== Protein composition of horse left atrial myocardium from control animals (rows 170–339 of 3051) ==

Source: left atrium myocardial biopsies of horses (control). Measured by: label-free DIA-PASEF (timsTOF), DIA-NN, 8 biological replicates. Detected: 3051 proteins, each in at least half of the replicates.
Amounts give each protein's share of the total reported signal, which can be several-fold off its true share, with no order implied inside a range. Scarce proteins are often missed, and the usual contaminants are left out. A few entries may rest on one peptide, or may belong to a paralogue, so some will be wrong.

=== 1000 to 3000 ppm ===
CFL1 (Cofilin 1)
CRIP2 (Isoform of A0A9L0SV04, Cysteine rich protein 2)
EEF2 (Isoform of A0A3Q2IB08, Eukaryotic translation elongation factor 2)
NPEPPS (Aminopeptidase)

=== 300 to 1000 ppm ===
A0A3Q2IAA5 (Cytochrome c oxidase subunit 6C)
A0A5F5PJ00 (Ig-like domain-containing protein)
A0A5F5PSP3 (Isoform of A0A9L0SDG9, Ig-like domain-containing protein)
A0A9L0SKS8 (ATP synthase F(0) complex subunit g, mitochondrial)
AAMDC (Isoform of A0A9L0TDY1, Adiposis associated Mth938 domain containing)
ACADS (Acyl-CoA dehydrogenase short chain)
ACOT13 (Acyl-CoA thioesterase 13)
ACSF2 (Acyl-CoA synthetase family member 2)
ACSS1 (Acetyl-coenzyme A synthetase)
ACTBL2 (Actin beta like 2)
ADH5 (Alcohol dehydrogenase class-3)
AHSG (Alpha-2-HS-glycoprotein)
AK1 (Isoform of F6TL52, Adenylate kinase isoenzyme 1)
AK2 (Isoform of F6XJN4, Adenylate kinase 2)
ALDH1A1 (Aldehyde dehydrogenase 1A1)
ALDH4A1 (Aldehyde dehydrogenase 4 family member A1)
ALDH7A1 (Aldehyde dehydrogenase 7 family member A1)
ALDH9A1 (Isoform of A0A9L0S1T3, Aldehyde dehydrogenase 9 family member A1)
AMBP (Protein AMBP)
ANXA5 (Isoform of A0A3Q2I5B6, Annexin)
AOX1 (aldehyde oxidase)
ATAD3A (ATPase family AAA domain containing 3A)
ATIC (Isoform of F7C555, 5-aminoimidazole-4-carboxamide ribonucleotide formyltransferase/IMP cyclohydrolase)
ATP5F1C (ATP synthase subunit gamma)
ATP5F1E (Uncharacterized protein)
ATP5MF (ATP synthase subunit f, mitochondrial)
ATP5PD (Isoform of A0A9L0TAI0, ATP synthase subunit d, mitochondrial)
ATP5PO (ATP synthase peripheral stalk subunit OSCP)
BICD2 (BICD cargo adaptor 2)
C3 (Complement C3)
CA1 (Carbonic anhydrase 1)
CA2 (Isoform of F6YS25, Carbonic anhydrase)
CA3 (Carbonic anhydrase 3)
CALR (Calreticulin)
CAST (Isoform of A0A3Q2LD09, Calpastatin)
CAV1 (Caveolin-1)
CAVIN1 (Caveolae associated protein 1)
CDH13 (Isoform of A0A9L0RCK4, Cadherin 13)
CTSD (Isoform of A0A9L0TJA6, Cathepsin D)
DCN (Decorin)
DECR1 (2,4-dienoyl-CoA reductase 1)
DNPEP (Isoform of F6WT76, Aspartyl aminopeptidase)
DPYSL3 (Dihydropyrimidinase like 3)
ECI1 (Enoyl-CoA delta isomerase 1)
EEF1G (Elongation factor 1-gamma)
EIF5A (Isoform of A0A9L0TMN4, Uncharacterized protein)
EZR (Isoform of F7BPT4, Ezrin)
F2 (Prothrombin)
FABP3 (Isoform of F6Q6W4, Fatty acid binding protein 3)
FABP4 (Fatty acid binding protein 4)
FAHD1 (Fumarylacetoacetate hydrolase domain containing 1)
FAM120A (Family with sequence similarity 120A)
FBN1 (Fibrillin 1)
FGA (Fibrinogen alpha chain)
FGB (Isoform of F6PH38, Fibrinogen beta chain)
FGG (Fibrinogen gamma chain)
FLNA (Filamin A)
FMN1 (Formin 1)
GANAB (Isoform of A0A3Q2HNI5, Glucosidase II alpha subunit)
GBE1 (1,4-alpha-glucan-branching enzyme)
GC (Vitamin D-binding protein)
GCDH (Isoform of F6S9W0, Glutaryl-CoA dehydrogenase)
GDI1 (Isoform of F6PWL9, Rab GDP dissociation inhibitor)
GLOD4 (Isoform of F6Z1U4, Glyoxalase domain containing 4)
GPD1 (Glycerol-3-phosphate dehydrogenase)
GSTM3 (Glutathione S-transferase mu 3)
GYG1 (Isoform of A0A9L0SQX5, Glycogenin 1)
GYS1 (Isoform of A0A9L0R5Z0, Glycogen [starch] synthase)
HADHA (Isoform of F6TVY8, Hydroxyacyl-CoA dehydrogenase trifunctional multienzyme complex subunit alpha)
HADHB (Isoform of A0A9L0RW11, Hydroxyacyl-CoA dehydrogenase trifunctional multienzyme complex subunit beta)
HIBADH (Isoform of F6XXT9, 3-hydroxyisobutyrate dehydrogenase)
HINT1 (Isoform of F6VIV2, Histidine triad nucleotide binding protein 1)
HMGB1 (High mobility group protein B1)
HNRNPA2B1 (Isoform of A0A3Q2L4I4, Heterogeneous nuclear ribonucleoproteins A2/B1)
HNRNPA3 (Isoform of A0A9L0SG96, Uncharacterized protein)
HSP90AB1 (Heat shock protein HSP 90-beta)
HSPA2 (Heat shock protein family A (Hsp70) member 2)
HSPA5 (78 kDa glucose-regulated protein)
HSPA9 (Isoform of F7C373, Heat shock protein family A (Hsp70) member 9)
HSPG2 (Isoform of F7DMY7, Heparan sulfate proteoglycan 2)
HYDIN (Isoform of A0A9L0TEC1, HYDIN axonemal central pair apparatus protein)
IARS2 (isoleucine--tRNA ligase)
ITIH2 (Inter-alpha-trypsin inhibitor heavy chain 2)
IVD (Isoform of A0A5F5PP93, Isovaleryl-CoA dehydrogenase, mitochondrial)
KNG1 (Kininogen 1)
KRIT1 (Isoform of A0A9L0TUT2, KRIT1 ankyrin repeat containing)
LAMA4 (Isoform of F6ZDJ2, Laminin subunit alpha 4)
LAP3 (Isoform of F7A676, Cytosol aminopeptidase)
LDB3 (LIM domain binding 3)
LDHD (Lactate dehydrogenase D)
LOC100051065 (Carboxylic ester hydrolase)
LOC100055927 (BAAT/Acyl-CoA thioester hydrolase C-terminal domain-containing protein)
LOC100059285 (Tubulin alpha chain)
LOC100061787 (Carbonyl reductase (NADPH))
LOC100072592 (Isoform of A0A9L0SGN6, Purine nucleoside phosphorylase)
LUM (Lumican)
MAMDC4 (Isoform of F6S9L8, 14 kDa phosphohistidine phosphatase)
ME3 (Malic enzyme 3)
MPI (Mannose phosphate isomerase)
MRPS36 (Isoform of A0A9L0RGB4, Mitochondrial ribosomal protein S36)
MSN (Moesin)
MT-CO2 (Cytochrome c oxidase subunit 2)
MYL3 (Isoform of A0A9L0TG32, Myosin light chain 3)
MYL6 (Isoform of A0A3Q2LC54, Myosin light chain 6)
NAXE (NAD(P)H-hydrate epimerase)
NDUFA12 (NADH dehydrogenase [ubiquinone] 1 alpha subcomplex subunit 12)
NDUFAB1 (Isoform of A0A9L0T3S8, NADH:ubiquinone oxidoreductase subunit AB1)
NDUFS1 (NADH:ubiquinone oxidoreductase core subunit S1)
NDUFS2 (Isoform of A0A9L0SFL8, NADH dehydrogenase [ubiquinone] iron-sulfur protein 2, mitochondrial)
NDUFS3 (Isoform of A0A5F5PRK6, NADH dehydrogenase [ubiquinone] iron-sulfur protein 3, mitochondrial)
NDUFV1 (NADH:ubiquinone oxidoreductase core subunit V1)
NDUFV3 (Isoform of F6YSA4, NADH:ubiquinone oxidoreductase subunit V3)
NME2 (Isoform of A0A9L0SKQ6, Nucleoside diphosphate kinase)
NME4 (Nucleoside diphosphate kinase)
NNT (Isoform of A0A3Q2HMT7, Nicotinamide nucleotide transhydrogenase)
NQO1 (NAD(P)H quinone dehydrogenase 1)
NRCAM (Isoform of A0A5K1UC17, Neuronal cell adhesion molecule)
OXCT1 (3-oxoacid CoA-transferase)
P4HB (Isoform of A0A9L0RNA6, Protein disulfide-isomerase)
PCMT1 (Isoform of A0A3Q2I233, Protein-L-isoaspartate O-methyltransferase)
PDHB (Isoform of A0A9L0THY9, Pyruvate dehydrogenase E1 component subunit beta)
PDHX (Dihydrolipoamide acetyltransferase component of pyruvate dehydrogenase complex)
PDIA3 (Protein disulfide isomerase family A member 3)
PFKP (Isoform of A0A5F5PZA2, 6-phosphofructokinase)
PFN1 (Isoform of F6UJ33, Uncharacterized protein)
PGAM1 (Isoform of F7DQS6, Phosphoglycerate mutase 1)
PGD (Isoform of A0A9L0TPP8, Phosphogluconate dehydrogenase)
PGFS (Aldo-keto reductase family 1 member C23-like protein)
PGM5 (Isoform of F7DQ57, Phosphoglucomutase 5)
PPA2 (Isoform of A0A3Q2I8U5, inorganic diphosphatase)
PRELP (Proline and arginine rich end leucine rich repeat protein)
PSMA1 (Proteasome subunit alpha type)
PSMA3 (Isoform of F7ANR3, Proteasome 20S subunit alpha 3)
PYGM (Alpha-1,4 glucan phosphorylase)
RAC1 (Isoform of A0A9L0SS69, Rac family small GTPase 1)
RAN (Isoform of A0A3Q2HC57, GTP-binding nuclear protein Ran)
RELN (Isoform of F6XK52, Reelin)
RPS27A (Isoform of A0A9L0QXB7, Ribosomal protein S27a)
S100A11 (Protein S100)
S100A8 (Uncharacterized protein)
SERPINB1 (Leukocyte elastase inhibitor)
SIRT5 (Isoform of A0A9L0T6A9, Sirtuin 5)
SLC25A3 (Isoform of F7D0U2, Solute carrier family 25 member 3)
SORD (Isoform of A0A9L0SY64, Sorbitol dehydrogenase)
STMN1 (Stathmin 1)
STXBP1 (Isoform of A0A9L0RHU7, Syntaxin binding protein 1)
TAGLN (Transgelin)
TGM2 (Isoform of F7DA17, Transglutaminase 2)
THY1 (Thy-1 cell surface antigen)
TMSB4 (Thymosin beta-4)
TNNC1 (Isoform of F7C8Y6, Troponin C1, slow skeletal and cardiac type)
TNNI3 (Troponin I, cardiac muscle)
TNNT2 (Isoform of F6YTV3, Troponin T2, cardiac type)
TPM2 (Tropomyosin 2)
TRMO (tRNA methyltransferase O)
TUFM (Elongation factor Tu)
TXN (Thioredoxin)
UCHL1 (Ubiquitin carboxyl-terminal hydrolase isozyme L1)
UGP2 (Isoform of A0A9L0SRU3, UTP--glucose-1-phosphate uridylyltransferase)
UQCRB (Cytochrome b-c1 complex subunit 7)
UQCRC2 (Isoform of F6QA35, Ubiquinol-cytochrome c reductase core protein 2)
VCP (Transitional endoplasmic reticulum ATPase)
VPS29 (Isoform of F6RYX0, Vacuolar protein sorting-associated protein 29)
WDR1 (WD repeat domain 1)
WDR47 (Isoform of A0A9L0SYM8, WD repeat domain 47)
YWHAE (Tyrosine 3-monooxygenase/tryptophan 5-monooxygenase activation protein epsilon)